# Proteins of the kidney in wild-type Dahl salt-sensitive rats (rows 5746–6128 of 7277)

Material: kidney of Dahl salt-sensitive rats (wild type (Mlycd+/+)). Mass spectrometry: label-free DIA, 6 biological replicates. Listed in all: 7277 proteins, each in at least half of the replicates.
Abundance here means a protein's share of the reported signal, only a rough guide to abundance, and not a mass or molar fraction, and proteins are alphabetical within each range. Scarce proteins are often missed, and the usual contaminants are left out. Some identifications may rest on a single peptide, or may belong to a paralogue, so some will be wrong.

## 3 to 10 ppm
* A0A0G2K916
* A0A8I5ZNC2
* A0A8I5ZU41
* A0A8I5ZYB1
* A0A8I6A2X2
* A0A8I6AC50
* A0A8I6AN49
* A0A8I6G5K9
* Abcg3 Guanylate binding protein family member 6 [A0A8I6A0D0]
* Acaa1a 3-ketoacyl-CoA thiolase A, peroxisomal [P21775]
* Actr8 Actin related protein 8 [D3ZVT1]
* Adcy5 Adenylate cyclase type 5 [Q04400]
* Aftph Aftiphilin [D3ZQQ1]
* Airim AFG2 interacting ribosome maturation factor [D4AB92]
* Ak6 Adenylate kinase isoenzyme 6 [Q5EB68]
* Alg10b Dol-P-Glc:Glc(2)Man(9)GlcNAc(2)-PP-Dol alpha-1,2-glucosyltransferase [O88788]
* Alg13 UDP-N-acetylglucosamine transferase subunit ALG13 [Q5I0K7]
* Alg2 Alpha-1,3/1,6-mannosyltransferase ALG2 [G3V6U3]
* Ankrd13c Ankyrin repeat domain-containing protein 13C-like [A0A8I5ZQR9]
* Anks3 Ankyrin repeat and SAM domain-containing protein 3 [Q5M9H0]
* Ap4m1 AP-4 complex subunit mu-1 [Q2PWT8]
* Ap5m1 AP-5 complex subunit mu-1 [Q499N2]
* Aplf Aprataxin and PNK-like factor [F6Q5G6]
* Arfrp1 ADP-ribosylation factor-related protein 1 [Q63055]
* Arr3 Arrestin-C [P36576]
* Arrdc1 Arrestin domain-containing protein 1 [B0BNL6]
* Ascc1 Activating signal cointegrator 1 complex subunit 1 [G3V619]
* Atm Serine-protein kinase ATM [D4ACL8]
* Atp11b Phospholipid-transporting ATPase [A0A8I6A6I4]
* B0BN65
* B0BN89
* B5DFI4
* Bcl2l11 Bcl-2-like protein 11 [O88498]
* Bltp3b Bridge-like lipid transfer protein family member 3B [M0R8V0]
* Brd1 Bromodomain containing 1 [D3ZUW8]
* Cactin Splicing factor Cactin [B2GUU0]
* Card6 Caspase recruitment domain family, member 6 [A0A8I6GLM7]
* Ccdc102a Coiled-coil domain-containing protein 102A [D3ZSR7]
* Ccm2 CCM2 scaffold protein [A0A8I5ZT10]
* Cdc123 Translation initiation factor eIF2 assembly protein [Q62834]
* Cdc40 Pre-mRNA-processing factor 17 [B2RYC1]
* Cdk16 Cyclin-dependent kinase 16 [Q63686]
* Cdk19 cyclin-dependent kinase [D3ZDM6]
* Cdk5rap1 Mitochondrial tRNA methylthiotransferase CDK5RAP1 [Q9JLH6]
* Cetn3 Centrin-3 [G3V821]
* Cfap418 Cilia- and flagella-associated protein 418 [Q6AY71]
* Ciapin1 Anamorsin [Q5XID1]
* Ckm Creatine kinase M-type [P00564]
* Cldn2 Claudin [D4A386]
* Cnksr3 Connector enhancer of kinase suppressor of ras 3 [Q5SGD7]
* Cnrip1 CB1 cannabinoid receptor-interacting protein 1 [Q5M7A7]
* Cpeb4 Cytoplasmic polyadenylation element binding protein 4 [A0A0G2K3Y6]
* Cracr2b EF-hand calcium-binding domain-containing protein 4A [B0BNK9]
* Crppa D-ribitol-5-phosphate cytidylyltransferase [Q5S6T3]
* Csf2rb Colony stimulating factor 2 receptor subunit beta [G3V608]
* Csnk1g1 Casein kinase I isoform gamma-1 [Q62761]
* Cstdc4 Cystatin domain-containing protein [A0A8I6GMH2]
* Ctif Cap binding complex dependent translation initiation factor [D3ZD47]
* Ctnnal1 Alpha-catulin [D4A739]
* Cyld Ubiquitin carboxyl-terminal hydrolase CYLD [Q66H62]
* Cyp27a1 Sterol 26-hydroxylase, mitochondrial [P17178]
* Cyp4b1 Cytochrome P450 4B1 [P15129]
* Cyp4v2 Cytochrome P450 4V2 [A2RRT9]
* D3ZBX7
* D3ZK76
* D3ZR69
* D3ZWU9
* Daam2 Dishevelled associated activator of morphogenesis 2 [A0A0G2K988]
* Dcaf6 DDB1- and CUL4-associated factor 6 [A0A8I5ZQH9]
* Ddn Dendrin [P50617]
* Ddx28 RNA helicase [D4A7Q5]
* Dennd5b DENN domain containing 5B [A0A8I5ZYN4]
* Dido1 Death-inducer obliterator 1 [A0A8I5ZXE0]
* Dipk2a Ab2-095 [Q7TP59]
* Dmap1 DNA methyltransferase 1-associated protein 1 [Q568Y6]
* Dnajb5 DnaJ heat shock protein family (Hsp40) member B5 [A0A0G2K9H9]
* Dnajc21 DnaJ heat shock protein family (Hsp40) member C21 [A0A0G2QC19]
* Dpf3 Double PHD fingers 3 [A0A8I6AL27]
* Dstyk Dual serine/threonine and tyrosine protein kinase [Q6XUX2]
* Dvl1 Segment polarity protein dishevelled homolog DVL-1 [Q9WVB9]
* Dyrk1a Dual specificity tyrosine-phosphorylation-regulated kinase 1A [Q63470]
* Eif1 Eukaryotic translation initiation factor 1, pseudogene 8 [A0A8I6AB39]
* ENSRNOG00000064129 EF-hand domain-containing protein [A0A8I6AT81]
* ENSRNOG00000064147 Histidine--tRNA ligase, cytoplasmic [A0A8I6ALV4]
* Erf Ets2 repressor factor [D3ZJW0]
* Esrra Steroid hormone receptor ERR1 [Q5QJV7]
* Etnppl Ethanolamine-phosphate phospho-lyase [M0R7F6]
* Evi5l Ecotropic viral integration site 5-like [A0A0G2K1A4]
* Exd2 Exonuclease 3'-5' domain containing 2 [F7FEI8]
* Fads2 Acyl-CoA 6-desaturase [Q9Z122]
* Fastkd5 FAST kinase domains 5 [A0A8I6AAM0]
* Fem1b Protein fem-1 homolog B [P0C6P7]
* Fras1 Extracellular matrix organizing protein FRAS1 [A0A8I6AIZ0]
* Gadd45a Growth arrest and DNA damage-inducible protein GADD45 alpha [P48317]
* Galnt12 Polypeptide N-acetylgalactosaminyltransferase [D4A849]
* Gcfc2 GC-rich sequence DNA-binding factor 2 [A0A8I6AVA2]
* Ghrl Appetite-regulating hormone [Q9QYH7]
* Gnao1 Guanine nucleotide-binding protein G(o) subunit alpha [P59215]
* Gpat4 1-acylglycerol-3-phosphate O-acyltransferase 6 (Lysophosphatidic acid acyltransferase, zeta) [Q0ZFS7]
* Gtf2e1 General transcription factor IIE subunit 1 [G3V992]
* Gtf3c1 General transcription factor 3C polypeptide 1 [Q63505]
* Gtf3c5 General transcription factor 3C polypeptide 5 [A1L1K6]
* Hddc3 Guanosine-3',5'-bis(diphosphate) 3'-pyrophosphohydrolase MESH1 [D4A500]
* Hgfac Hepatocyte growth factor activator serine protease [F7ELL4]
* Hif1an Hypoxia inducible factor 1 subunit alpha inhibitor [B0BNG5]
* Hnf1b Hepatocyte nuclear factor 1-beta [P23899]
* Hps6 BLOC-2 complex member HPS6 [Q7M733]
* Hyal2 Hyaluronidase-2 [Q9Z2Q3]
* Ift22 Intraflagellar transport protein 22 homolog [Q5FVJ7]
* Ift27 Intraflagellar transport 27 [A0A8I5ZYK4]
* Igfbp3 Insulin-like growth factor-binding protein 3 [P15473]
* Il33 Interleukin-33 [Q66H70]
* Inpp4a Inositol polyphosphate-4-phosphatase type I A [Q62784]
* Inpp5j Phosphatidylinositol 4,5-bisphosphate 5-phosphatase A [Q9JMC1]
* Ints4 Integrator complex subunit 4 [D3ZZQ6]
* Intu Protein inturned [D4ACE5]
* Ipmk Inositol polyphosphate multikinase [Q99NI4]
* Ipo11 Importin-11 [A0A8I5ZYN9]
* Ipo8 Importin 8 [A0A0G2K6J6]
* Itgb8 Integrin beta [A0A0G2JVU1]
* Itpkb Inositol-trisphosphate 3-kinase B [P42335]
* Kdm3b Lysine-specific demethylase [A0A8I5ZXX2]
* Kin DNA/RNA-binding protein KIN17 [D3ZRI6]
* Las1l LAS1-like, ribosome biogenesis factor [A0A096MJM8]
* Lmbrd2 LMBR1 domain containing 2 [D3ZUP8]
* LOC102551819 U3 small nucleolar RNA-associated protein 14 homolog B-like [A0A8I6A0H2]
* Lrrc8b Leucine rich repeat containing 8 VRAC subunit B [D4A758]
* Lsm5 U6 snRNA-associated Sm-like protein LSm5 [D3ZD76]
* Ltv1 Protein LTV1 homolog [Q68FR7]
* Manea Glycoprotein endo-alpha-1,2-mannosidase [Q5GF25]
* Map1a Microtubule-associated protein 1A [P34926]
* Map3k4 Mitogen-activated protein kinase kinase kinase 4 [A0A8I5ZUS1]
* Mapk12 Mitogen-activated protein kinase 12 [Q63538]
* Mboat7 Leukocyte receptor cluster member 4 [G3V7N6]
* Med14 Mediator of RNA polymerase II transcription subunit 14 [D4A020]
* Med15 Mediator of RNA polymerase II transcription subunit 15 [G3V684]
* Med16 Mediator of RNA polymerase II transcription subunit 16 [D3ZHA9]
* Med20 Mediator of RNA polymerase II transcription subunit 20 [Q5XIE9]
* Med23 Mediator of RNA polymerase II transcription subunit 23 [Q5EB59]
* Med30 Mediator of RNA polymerase II transcription subunit 30 [A0A0G2JWW8]
* Mettl18 Histidine protein methyltransferase 1 homolog [Q4KM84]
* Mib1 E3 ubiquitin-protein ligase MIB1 [D3ZUV2]
* Mkln1 Muskelin [Q99PV3]
* Mlxipl Carbohydrate-responsive element-binding protein [Q8VIP2]
* Mmgt1 ER membrane protein complex subunit 5 [B5DF51]
* Mmp2 72 kDa type IV collagenase [P33436]
* Mnat1 CDK-activating kinase assembly factor MAT1 [F7EX11]
* Mocs2 Molybdopterin synthase catalytic subunit [Q6AY59]
* Mrrf Ribosome-recycling factor, mitochondrial [Q5RKI9]
* Mtfr1 Mitochondrial fission regulator 1 [G3V9A7]
* Naa16 N(alpha)-acetyltransferase 16, NatA auxiliary subunit [M0RC73]
* Nap1l1 Nucleosome assembly protein 1-like 1 [Q9Z2G8]
* Nbeal2 Neurobeachin-like 2 [A0A8I6A0G8]
* Nckipsd NCK interacting protein with SH3 domain [D3ZWX4]
* Ncor1 Nuclear receptor corepressor 1 [Q9WUB5]
* Nde1 Nuclear distribution protein nudE homolog 1 [Q9ES39]
* Ndfip1 NEDD4 family-interacting protein 1 [Q5U2S1]
* Nelfb Negative elongation factor complex member B [D4ACV0]
* Nhej1 Non-homologous end-joining factor 1 [Q6AYI4]
* Noc2l NOC2-like nucleolar associated transcriptional repressor [E9PTF3]
* Nol11 Nucleolar protein 11 [A0A0G2K1A9]
* Npnt Nephronectin [A0A0G2K8C1]
* Npr1 Atrial natriuretic peptide receptor 1 [P18910]
* Nsmce1 Non-structural maintenance of chromosomes element 1 homolog [Q499U6]
* Ntmt1 N-terminal Xaa-Pro-Lys N-methyltransferase 1 [Q5BJX0]
* Nub1 NEDD8 ultimate buster 1 [A0A8I5Y4X4]
* Nudt7 Nudix hydrolase 7 [D3ZV74]
* Nup35 Nucleoporin NUP35 [Q68FY1]
* Nvl Nuclear VCP-like [D3ZTY9]
* Nxn Nucleoredoxin [A0A8I6A4C2]
* Oasl 2'-5'-oligoadenylate synthase-like protein 1 [G3V645]
* Osbpl5 Oxysterol-binding protein [A0A8I5ZU98]
* Otud3 OTU domain-containing protein 3 [D4A7M3]
* P2rx7 P2X purinoceptor 7 [Q64663]
* Paf1 RNA polymerase II-associated factor 1 homolog [Q4V886]
* Pag1 Phosphoprotein associated with glycosphingolipid-enriched microdomains 1 [Q9JM80]
* Pald1 Paladin [D3ZCT5]
* Pank3 Pantothenate kinase 3 [D3ZUQ7]
* Pcsk5 Proprotein convertase subtilisin/kexin type 5 [P41413]
* Pdha2 Pyruvate dehydrogenase E1 component subunit alpha, testis-specific form, mitochondrial [Q06437]
* Pex11g Peroxisomal biogenesis factor 11 gamma [D4AEJ6]
* Pgs1 CDP-diacylglycerol--glycerol-3-phosphate 3-phosphatidyltransferase [D4A5W8]
* Pip4p2 Type 2 phosphatidylinositol 4,5-bisphosphate 4-phosphatase [Q4V888]
* Pitpnm1 Membrane-associated phosphatidylinositol transfer protein 1 [Q5U2N3]
* Plod2 Procollagen-lysine,2-oxoglutarate 5-dioxygenase 2 [Q811A3]
* Plxna4 Plexin-A4 [D3ZES7]
* Pold1 DNA polymerase delta catalytic subunit [O54747]
* Polg2 DNA polymerase subunit gamma-2 [D3ZYP7]
* Pou2f3 POU domain, class 2, transcription factor 3 [P42571]
* Prkrip1 PRKR interacting protein 1 [B0BMS9]
* Prorp Mitochondrial ribonuclease P catalytic subunit [B5DF07]
* Prpf39 Pre-mRNA-processing factor 39 [D4A5S9]
* Ptpn3 Tyrosine-protein phosphatase non-receptor type [F1LQQ5]
* Pwp1 PWP1 homolog, endonuclein [D4A1H8]
* Q2TGI9
* Q497A9
* Q5I0J2
* Rab11fip4 Rab11 family-interacting protein 4 [D3ZHE5]
* Ranbp17 RAN binding protein 17 [D3ZYN8]
* Rassf8 Ras association domain family member 8 [D4AAU5]
* Rbbp6 RB binding protein 6, ubiquitin ligase [G3V953]
* Rbfa Ribosome binding factor A [A0A0G2K1B0]
* Rbl2 Retinoblastoma-like protein 2 [O55081]
* Rbm7 RNA binding motif protein 7 [A0A8I6ACC7]
* Reck Reversion-inducing cysteine-rich protein with Kazal motifs [A0A0G2JZ40]
* Reep4 Receptor expression-enhancing protein 4 [Q4QQW1]
* Rel REL proto-oncogene, NF-kB subunit [A0A8I6ABJ7]
* Rhpn2 Rhophilin-2 [D4A8N7]
* Rimoc1 RAB7A interacting MON1-CCZ1 complex subunit 1 [A0A0G2JVL5]
* Riox1 Ribosomal oxygenase 1 [D3ZU57]
* Rnf31 RBR-type E3 ubiquitin transferase [E9PU29]
* Rnls Renalase [Q5U2W9]
* Rps17l1 Small ribosomal subunit protein eS17 [D3ZM01]
* Rps23 Small ribosomal subunit protein uS12 [P62268]
* Rrp7a Ribosomal RNA-processing protein 7 homolog A [D4AE65]
* Rrs1 Ribosome biogenesis regulatory protein homolog [A1A5P2]
* Rsf1 Remodeling and spacing factor 1 [D3ZGQ8]
* RT1-DMb Hla-dmb protein [Q6MGA7]
* S100a11 Protein S100-A11 [Q6B345]
* Sfn Stratifin [G3V9A3]
* Shc1 SHC-transforming protein 1 [Q5M824]
* SLC16A2 Monocarboxylate transporter 8 [Q8K1P8]
* Slc22a23 Solute carrier family 22 member 23 [Q9QZG1]
* Slc25a32 Solute carrier family 25 member 32 [B2GV53]
* Slc25a44 Solute carrier family 25, member 44 [A0A0U1RRQ6]
* Slc35e1 Solute carrier family 35 member E1 [P0C6B1]
* Slc37a3 Sugar phosphate exchanger 3 [D3ZZP1]
* Slc49a3 Solute carrier family 49 member 3 [D3ZU10]
* Sltm SAFB-like transcription modulator [A0A0G2K904]
* Smarcd3 SWI/SNF related, matrix associated, actin dependent regulator of chromatin, subfamily d, member 3 [A0A8I5ZQQ2]
* Smc2 Structural maintenance of chromosomes protein [D4A5Q2]
* Smcr8 SMCR8-C9orf72 complex subunit [D3ZJR6]
* Smim26 Small integral membrane protein 26 [D4ABV0]
* Sncg Gamma-synuclein [Q63544]
* Snx11 Sorting nexin 11 [D4A3W4]
* Spn Leukosialin [P13838]
* Spta1 Spectrin alpha chain, erythrocytic 1 [D4A678]
* Srgap1 SLIT-ROBO Rho GTPase-activating protein 1 [F1M287]
* Strip1 Striatin-interacting protein 1 [G3V8E2]
* Stx16 Syntaxin 16 [A0A0G2K528]
* Stx2 Syntaxin-2 [P50279]
* Synpo2 Synaptopodin-2 [D4A702]
* Tada1 Transcriptional adapter 1 [Q5BJQ7]
* Taf1 Transcription initiation factor TFIID subunit [A0A8I6A7M0]
* Tbc1d14 TBC1 domain family member 14 [Q5CD77]
* Tbc1d5 TBC1 domain family member 5 [A0A0G2K712]
* Tbpl1 TATA box-binding protein-like 1 [A0A8I6A122]
* Tdrp Testis development-related protein [Q498E2]
* Tex10 Testis expressed 10 [D4A401]
* Thnsl1 Threonine synthase-like 1 [E9PTK4]
* Tmem132a Transmembrane protein 132A [Q80WF4]
* Tmem175 Endosomal/lysosomal proton channel TMEM175 [Q6AY05]
* Tmem51 Transmembrane protein 51 [D4AE69]
* Tmem87a Transmembrane protein 87A [A0A8I6GIL4]
* Tnfrsf21 Tumor necrosis factor receptor superfamily member 21 [D3ZF92]
* Tra2a Transformer 2 alpha [A0A8J8Y9E0]
* Trim21 E3 ubiquitin-protein ligase TRIM21 [D4ACF2]
* Trim33 Tripartite motif-containing 33 [D3ZUK4]
* Trip4 Activating signal cointegrator 1 [B5DEP5]
* Trpm7 Transient receptor potential cation channel subfamily M member 7 [Q925B3]
* Tspan5 Tetraspanin-5 [Q68VK5]
* Ttc33 Tetratricopeptide repeat domain 33 [A0A8I6ANT7]
* Tyk2 Tyrosine-protein kinase [D3ZD03]
* Ube2o (E3-independent) E2 ubiquitin-conjugating enzyme [A0A8I6A0W6]
* Ubl3 Ubiquitin-like protein 3 [Q5BJT2]
* Urgcp Upregulator of cell proliferation [A0A096MJ37]
* Usp34 Ubiquitin carboxyl-terminal hydrolase 34 [A0A8I5ZVK3]
* Usp48 Ubiquitin carboxyl-terminal hydrolase 48 [Q76LT8]
* Utp20 UTP20 small subunit processome component [F1LXT3]
* Utp6 UTP6 small subunit processome component [F1M805]
* Vps54 Vacuolar protein sorting-associated protein 54 [Q9JMK8]
* Wdr24 GATOR2 complex protein WDR24 [G3V8L0]
* Wdr89 WD repeat-containing protein 89 [Q5FVP5]
* Wdsub1 WD repeat, SAM and U-box domain-containing protein 1 [Q5FVN8]
* Wwc2 WW and C2 domain containing 2 [D4AEJ5]
* Xpc XPC complex subunit, DNA damage recognition and repair factor [D4A3D8]
* Xpo4 Exportin-4 [D3ZQI6]
* Ybx3 Y-box-binding protein 3 [Q62764]
* Zer1 Protein zer-1 homolog [F1LQI6]
* Zmiz1 Zinc finger, MIZ-type containing 1 [D4AE97]
* Znf830 Zinc finger protein 830 [Q3MHS2]
* Zng1 Zinc-regulated GTPase metalloprotein activator 1 [Q99MB4]
* Zyg11b Zyg-11 family member B, cell cycle regulator [F1M8P2]

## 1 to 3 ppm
* A0A8I6A412
* A0A8I6ABE7
* A0A8I6G8N1
* Adam9 ADAM metallopeptidase domain 9 [A0A8I5Y224]
* Afg2a AFG2 AAA ATPase homolog A [A0A8I6A2A6]
* Agtpbp1 Cytosolic carboxypeptidase 1 [G3V8G1]
* Atad2b ATPase family, AAA domain containing 2B [A0A096MJU1]
* B0BMX6
* Brd7 Bromodomain containing 7 [A0A0G2JTM7]
* C2cd5 C2 domain-containing protein 5 [A0A0G2K543]
* Cdk14 Cyclin-dependent kinase 14 [A0A8I6A7V5]
* Cflar CASP8 and FADD-like apoptosis regulator [C0H5Y5]
* Chic2 Cysteine-rich hydrophobic domain 2 [G3V6A1]
* Clock Circadian locomoter output cycles protein kaput [Q9WVS9]
* Cmah Cytidine monophosphate-N-acetylneuraminic acid hydroxylase [F1LNX8]
* Cntn4 Contactin-4 [Q62845]
* Col6a5 Collagen alpha-5(VI) chain [A0A0G2JTX7]
* Cpn2 Carboxypeptidase N subunit 2 [F1LQT4]
* Cwc27 Spliceosome-associated protein CWC27 homolog [Q5XIB2]
* Cyp2u1 Cytochrome P450 2U1 [Q4V8D1]
* Cyth3 Cytohesin-3 [P97696]
* Dapk3 Death-associated protein kinase 3 [O88764]
* Dcaf5 DDB1 and CUL4 associated factor 5 [G3V6K4]
* Dhx36 ATP-dependent DNA/RNA helicase DHX36 [D4A2Z8]
* Dkk3 Dickkopf-related protein 3 [B1H219]
* Dph6 Diphthine--ammonia ligase [Q5M9F5]
* Elmo1 Engulfment and cell motility 1 [D3ZY46]
* F13b Coagulation factor XIII B chain [B1H260]
* Fam171a1 Family with sequence similarity 171, member A1 [A0A8I6AEW7]
* Fhip1b FHF complex subunit HOOK-interacting protein 1B [Q66H54]
* Fhip2a FHF complex subunit HOOK interacting protein 2A [D4A3I5]
* Fpgt Fucose-1-phosphate guanylyltransferase [A0A0G2K0C0]
* Fto Alpha-ketoglutarate-dependent dioxygenase FTO [Q2A121]
* Fyn Tyrosine-protein kinase Fyn [Q62844]
* Hpn Serine protease hepsin [Q05511]
* Hspd1l1 60 kDa heat shock protein, mitochondrial [A0A8I6ACT0]
* Ifih1 Interferon-induced helicase C domain-containing protein 1 [G3V6W5]
* Ipo4 Importin 4 [D4A2D7]
* Kctd9 BTB/POZ domain-containing protein KCTD9 [D3ZE91]
* Lcmt1 Leucine carboxyl methyltransferase 1 [Q6P4Z6]
* Lrrc25 Leucine rich repeat containing 25 [A0A8I5ZL91]
* Macroh2a2 Core histone macro-H2A [B1WC28]
* Map4k3 Mitogen-activated protein kinase kinase kinase kinase 3 [Q924I2]
* Mast4 non-specific serine/threonine protein kinase [A0A8I6AUJ4]
* Mst1 Hepatocyte growth factor-like protein [F7FMS0]
* Myo16 Unconventional myosin-XVI [Q9ERC1]
* Myo9a Unconventional myosin-IXa [Q9Z1N3]
* Myorg Myogenesis-regulating glycosidase [D4AE63]
* Ncs1 Neuronal calcium sensor 1 [P62168]
* Nfix Nuclear factor 1 [A0A0G2K1B6]
* Ngdn Neuroguidin [A0A8I6ALQ0]
* Nr2c2 Nuclear receptor subfamily 2 group C member 2 [P55094]
* Odf2 Outer dense fiber protein 2 [Q6AYX5]
* Ormdl3 ORM1-like protein 3 [Q6QI25]
* Parp10 Poly [ADP-ribose] polymerase [A0A8I6AH37]
* Pdk4 [Pyruvate dehydrogenase (acetyl-transferring)] kinase isozyme 4, mitochondrial [O54937]
* Phka2 Phosphorylase b kinase regulatory subunit [A0A8I5ZWF0]
* Phlpp2 PH domain leucine-rich repeat-containing protein phosphatase 2 [D4A254]
* Pja2 E3 ubiquitin-protein ligase Praja-2 [Q63364]
* Pkhd1 Fibrocystin [A0A0G2K2W1]
* Polr2g DNA-directed RNA polymerase II subunit RPB7 [P62489]
* Polrmt DNA-directed RNA polymerase [D3ZYB6]
* Ppp1r3d Protein phosphatase 1 regulatory subunit [D3ZZ26]
* Prepl Prolyl endopeptidase-like [Q5HZA6]
* Prmt9 Protein arginine N-methyltransferase 9 [D3ZDR5]
* Q5M845 UPF0462 protein C4orf33 homolog
* Rab5if RAB5 interacting factor [Q5FVK9]
* Rap1gap Rap1 GTPase-activating protein [F1LV89]
* Rbm19 RNA binding motif protein 19 [D3ZHU8]
* Rcbtb2 RCC1 and BTB domain-containing protein 2 [Q6P798]
* Rnf13 E3 ubiquitin-protein ligase RNF13 [Q66HG0]
* Robo2 Roundabout guidance receptor 2 [F1M950]
* S1pr1 Sphingosine 1-phosphate receptor 1 [P48303]
* Scyl3 SCY1 like pseudokinase 3 [D3ZK09]
* Senp3 SUMO specific peptidase 3 [A0A8I6AGU4]
* Serpina10 Protein Z-dependent protease inhibitor [Q62975]
* Slc26a6 Solute carrier family 26 member 6 [D3Z9I5]
* Smarcd1 SWI/SNF related, matrix associated, actin dependent regulator of chromatin, subfamily d, member 1 [D3ZBS9]
* Snx14 Sorting nexin 14 [A0A8I5YBU7]
* Sowahc Sosondowah ankyrin repeat domain family member C [A0A8I5ZZT6]
* Spire1 Spire-type actin nucleation factor 1 [A0A0G2JZR0]
* Sra1 Steroid receptor RNA activator 1 [Q6QGW5]
* Srbd1 S1 RNA-binding domain-containing protein 1 [D4A9B0]
* Taf15 TATA-box binding protein associated factor 15 [B2RYG5]
* Tars3 threonine--tRNA ligase [A0A8I6AAW1]
* Tbc1d7 TBC1 domain family member 7 [D4AAY4]
* Tdrd3 Tudor domain-containing protein 3 [Q66HC1]
* Tigar Fructose-2,6-bisphosphatase TIGAR [A0A0G2K8S8]
* Tmod1 Tropomodulin-1 [P70567]
* Tnc Tenascin [A0A8I6ARC1]
* Trim2 Tripartite motif-containing protein 2 [D3ZQG6]
* Ubap2 Ubiquitin-associated protein 2 [A0A0G2JYI7]
* Vrk3 VRK serine/threonine kinase 3 [F7F2H0]
* Wdr35 WD repeat-containing protein 35 [A6N6J5]
* Wiz WIZ zinc finger [A0A8I6AH19]
* Wwc3 WWC family member 3 [M0R8P6]
* Zfp512b Zinc finger protein 512B [A0A8I6AJD9]
* Zfp593 Zinc finger protein 593 [F7FMG9]
* Zfyve9 Zinc finger FYVE domain-containing protein [D3ZDC7]
* Znhit2 Zinc finger, HIT-type containing 2 [F7FG21]